## LOC100750644, Glutathione S-transferase in Cricetulus griseus [G3ILF3]

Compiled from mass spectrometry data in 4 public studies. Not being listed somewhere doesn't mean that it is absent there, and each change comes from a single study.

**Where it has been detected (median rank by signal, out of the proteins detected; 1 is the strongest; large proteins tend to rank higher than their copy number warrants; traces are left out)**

* CHO-K1 cells | #1200 of 4400 (3 studies, 730 to 3200)
* CHO-K1GS cells | #3200 of 4700 (1 study)

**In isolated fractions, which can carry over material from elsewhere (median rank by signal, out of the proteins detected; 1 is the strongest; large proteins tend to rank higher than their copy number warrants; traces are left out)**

* CHO cells, culture medium | #250 of 1400 (1 study)